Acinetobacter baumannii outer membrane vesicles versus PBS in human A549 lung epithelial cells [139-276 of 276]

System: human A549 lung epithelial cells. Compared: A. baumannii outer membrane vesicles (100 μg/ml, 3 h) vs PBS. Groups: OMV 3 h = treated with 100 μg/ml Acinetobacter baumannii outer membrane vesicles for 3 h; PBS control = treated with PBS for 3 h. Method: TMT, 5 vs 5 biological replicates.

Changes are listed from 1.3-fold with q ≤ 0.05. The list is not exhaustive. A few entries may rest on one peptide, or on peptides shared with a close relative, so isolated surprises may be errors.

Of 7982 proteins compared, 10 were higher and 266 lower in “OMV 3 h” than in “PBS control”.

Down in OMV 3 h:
TNFAIP3-interacting protein 2 (TNIP2): 1.8x, q=0.02; Homeobox protein SIX1 (SIX1): 1.8x, q=0.008; Protein Churchill (CHURC1): 1.8x, q=0.01; Myeloid leukemia factor 2 (MLF2): 1.8x, q=0.008; NEDD4-binding protein 2-like 2 (N4BP2L2): 1.8x, q=0.009; E3 ubiquitin-protein ligase ZNRF1 (ZNRF1): 1.8x, q=0.03; Transcription factor SOX-12 (SOX12): 1.8x, q=0.01; Breast cancer anti-estrogen resistance protein 3 (BCAR3): 1.8x, q=0.008; Mortality factor 4-like protein 2 (MORF4L2): 1.8x, q=0.007; Microtubule-associated protein 9 (MAP9): 1.8x, q=0.04.
Ubiquitin carboxyl-terminal hydrolase 1 (USP1): 1.8x, q=0.03; Ras association domain-containing protein 3 (RASSF3): 1.7x, q=0.002; E3 ubiquitin-protein ligase Arkadia (RNF111): 1.7x, q=0.02; Tax1-binding protein 1 (TAX1BP1): 1.7x, q=0.001; Agrin (AGRN): 1.7x, q=0.002; Ephrin type-A receptor 5 (EPHA5): 1.7x, q=0.02; Sodium channel modifier 1 (SCNM1): 1.7x, q=0.02; Zinc finger protein 593 (ZNF593): 1.7x, q=0.008; Protein TALPID3 (KIAA0586): 1.7x, q=0.02; LIX1-like protein (LIX1L): 1.7x, q=0.002.
Denticleless protein homolog (DTL): 1.7x, q=0.001; Cyclin-D1-binding protein 1 (CCNDBP1): 1.7x, q=0.002; Neuronal cell adhesion molecule (NRCAM): 1.7x, q=0.005; Kelch domain-containing protein 2 (KLHDC2): 1.7x, q=0.008; Ubiquitin-conjugating enzyme E2 T (UBE2T): 1.7x, q=0.03; Seizure 6-like protein 2 (SEZ6L2): 1.7x, q=0.007; BTB/POZ domain-containing protein 10 (BTBD10): 1.7x, q=0.003; Cyclin-dependent kinase inhibitor 3 (CDKN3): 1.7x, q=0.03; Centrosomal protein of 55 kDa (CEP55): 1.7x, q=0.008; Complement factor H (CFH): 1.7x, q=0.02.
G protein-regulated inducer of neurite outgrowth 3 (GPRIN3): 1.7x, q=0.01; E3 ubiquitin-protein ligase RNF181 (RNF181): 1.7x, q=0.04; Low-density lipoprotein receptor-related protein 10 (LRP10): 1.7x, q=0.03; Uridine diphosphate glucose pyrophosphatase NUDT22 (NUDT22): 1.7x, q=0.02; Cyclin-dependent kinase inhibitor 1 (CDKN1A): 1.7x, q=0.02; M-phase inducer phosphatase 3 (CDC25C): 1.6x, q=0.04; Histone chaperone ASF1A (ASF1A): 1.6x, q=0.01; Krueppel-like factor 10 (KLF10): 1.6x, q=0.05; Sterile alpha motif domain-containing protein 11 (SAMD11): 1.6x, q=0.04; Calcium and integrin-binding protein 1 (CIB1): 1.6x, q=0.02.
Mortality factor 4-like protein 1 (MORF4L1): 1.6x, q=0.04; Protein fantom (RPGRIP1L): 1.6x, q=0.01; Transcription factor Sp9 (SP9): 1.6x, q=0.01; E3 ubiquitin-protein ligase RNF115 (RNF115): 1.6x, q=0.03; Retrotransposon-derived protein PEG10 (PEG10): 1.6x, q=0.007; Centrosomal protein of 72 kDa (CEP72): 1.6x, q=0.01; Ubiquitin-like protein 5 (UBL5): 1.6x, q=0.008; Adhesion G-protein coupled receptor G1 (ADGRG1): 1.6x, q=0.02; HLA class I histocompatibility antigen, alpha chain E (HLA-E): 1.6x, q=0.02; Calcium-binding and coiled-coil domain-containing protein 2 (CALCOCO2): 1.6x, q=0.003.
Lysyl oxidase homolog 2 (LOXL2): 1.6x, q=0.004; BTB/POZ domain-containing adapter for CUL3-mediated RhoA degradation protein 3 (KCTD10): 1.6x, q=0.008; Holliday junction recognition protein (HJURP): 1.6x, q=0.006; Cysteine-rich PDZ-binding protein (CRIPT): 1.6x, q=0.02; Origin recognition complex subunit 6 (ORC6): 1.6x, q=0.03; Amyloid-beta A4 precursor protein-binding family A member 2 (APBA2): 1.6x, q=0.04; Aryl hydrocarbon receptor (AHR): 1.6x, q=0.01; Chromobox protein homolog 6 (CBX6): 1.6x, q=0.01; T-box transcription factor TBX18 (TBX18): 1.6x, q=0.02; Programmed cell death protein 4 (PDCD4): 1.6x, q=0.003.
HHIP-like protein 2 (HHIPL2): 1.6x, q=0.03; Baculoviral IAP repeat-containing protein 5 (BIRC5): 1.6x, q=0.05; Tyrosine-protein kinase receptor UFO (AXL): 1.6x, q=0.01; DnaJ homolog subfamily C member 12 (DNAJC12): 1.6x, q=0.01; Tubby-related protein 3 (TULP3): 1.6x, q=0.02; Ferritin heavy chain (FTH1): 1.6x, q=0.01; ERBB receptor feedback inhibitor 1 (ERRFI1): 1.5x, q=0.04; Nucleolar and spindle-associated protein 1 (NUSAP1): 1.5x, q=0.02; Trans-Golgi network integral membrane protein 2 (TGOLN2): 1.5x, q=0.003; Phosducin-like protein (PDCL): 1.5x, q=0.04.
BTB/POZ domain-containing protein KCTD17 (KCTD17): 1.5x, q=0.03; Fasciculation and elongation protein zeta-2 (FEZ2): 1.5x, q=0.03; E3 ubiquitin-protein ligase RNF216 (RNF216): 1.5x, q=0.02; Hepatitis A virus cellular receptor 1 (HAVCR1): 1.5x, q=0.01; Tuftelin (TUFT1): 1.5x, q=0.02; Pleckstrin homology-like domain family A member 3 (PHLDA3): 1.5x, q=0.008; Cell division cycle-associated protein 2 (CDCA2): 1.5x, q=0.02; Cell division cycle-associated 7-like protein (CDCA7L): 1.5x, q=0.02; Ferritin light chain (FTL): 1.5x, q=0.01; Retrotransposon Gag-like protein 8A (RTL8A): 1.5x, q=0.05.
HAUS augmin-like complex subunit 1 (HAUS1): 1.5x, q=0.03; Small integral membrane protein 26 (SMIM26): 1.5x, q=0.04; Thioredoxin domain-containing protein 9 (TXNDC9): 1.5x, q=0.02; Calcium-binding and coiled-coil domain-containing protein 1 (CALCOCO1): 1.5x, q=0.01; Uncharacterized protein C9orf40 (C9orf40): 1.5x, q=0.04; DDB1- and CUL4-associated factor 7 (DCAF7): 1.5x, q=0.04; Disks large-associated protein 5 (DLGAP5): 1.5x, q=0.03; Alpha-ketoglutarate-dependent dioxygenase alkB homolog 7, mitochondrial (ALKBH7): 1.5x, q=0.03; Angiomotin-like protein 1 (AMOTL1): 1.5x, q=0.03; Androgen receptor (AR): 1.5x, q=0.02.
E3 ubiquitin-protein ligase Topors (TOPORS): 1.5x, q=0.03; Centrosomal protein 20 (CEP20): 1.5x, q=0.04; ALX homeobox protein 1 (ALX1): 1.4x, q=0.009; Sodium channel and clathrin linker 1 (SCLT1): 1.4x, q=0.02; Creatine kinase B-type (CKB): 1.4x, q=0.04; Translation initiation factor eIF2 assembly protein (CDC123): 1.4x, q=0.005; Trafficking protein particle complex subunit 2-like protein (TRAPPC2L): 1.4x, q=0.01; Protein FAM204A (FAM204A): 1.4x, q=0.04; Sulfite oxidase, mitochondrial (SUOX): 1.4x, q=0.03; Transcription regulator protein BACH1 (BACH1): 1.4x, q=0.03.
WD repeat-containing protein 54 (WDR54): 1.4x, q=0.04; Acyl-CoA-binding domain-containing protein 6 (ACBD6): 1.4x, q=0.02; Insulin receptor substrate 2 (IRS2): 1.4x, q=0.02; Importin subunit alpha-1 (KPNA2): 1.4x, q=0.008; Tumor necrosis factor receptor superfamily member 10B (TNFRSF10B): 1.4x, q=0.02; E3 ubiquitin-protein ligase RNF10 (RNF10): 1.4x, q=0.02; Centromere protein F (CENPF): 1.4x, q=0.02; cAMP-dependent protein kinase type I-alpha regulatory subunit (PRKAR1A): 1.4x, q=0.008; Oncostatin-M-specific receptor subunit beta (OSMR): 1.4x, q=0.05; Dihydrofolate reductase (DHFR): 1.4x, q=0.03.
Protocadherin Fat 1 (FAT1): 1.4x, q=0.008; bMERB domain-containing protein 1 (BMERB1): 1.4x, q=0.04; G/T mismatch-specific thymine DNA glycosylase (TDG): 1.4x, q=0.05; INO80 complex subunit E (INO80E): 1.4x, q=0.04; Transcription factor 12 (TCF12): 1.4x, q=0.04; Hyaluronan mediated motility receptor (HMMR): 1.4x, q=0.04; Protein ecdysoneless homolog (ECD): 1.4x, q=0.04; ETS-related transcription factor Elf-1 (ELF1): 1.4x, q=0.04; SAGA-associated factor 29 (SGF29): 1.4x, q=0.04; Hepatocyte growth factor receptor (MET): 1.4x, q=0.05.
Progesterone-induced-blocking factor 1 (PIBF1): 1.4x, q=0.03; Urokinase-type plasminogen activator (PLAU): 1.4x, q=0.04; Testis-specific Y-encoded-like protein 1 (TSPYL1): 1.4x, q=0.01; Protein Mis18-alpha (MIS18A): 1.4x, q=0.05; Guanine nucleotide-binding protein-like 3-like protein (GNL3L): 1.4x, q=0.008; Centromere-associated protein E (CENPE): 1.3x, q=0.02; Spindle and kinetochore-associated protein 2 (SKA2): 1.3x, q=0.04; Serine/threonine-protein kinase Chk1 (CHEK1): 1.3x, q=0.05; Breast cancer anti-estrogen resistance protein 1 (BCAR1): 1.3x, q=0.02; Ubiquitin-conjugating enzyme E2 S (UBE2S): 1.3x, q=0.03.
Very low-density lipoprotein receptor (VLDLR): 1.3x, q=0.03; Genetic suppressor element 1 (GSE1): 1.3x, q=0.04; Envoplakin (EVPL): 1.3x, q=0.02; Galectin-3-binding protein (LGALS3BP): 1.3x, q=0.03; GrpE protein homolog 2, mitochondrial (GRPEL2): 1.3x, q=0.05; F-box only protein 11 (FBXO11): 1.3x, q=0.04; Protein-lysine N-methyltransferase EEF2KMT (EEF2KMT): 1.3x, q=0.03; SKA complex subunit 1 (SKA1): 1.3x, q=0.05.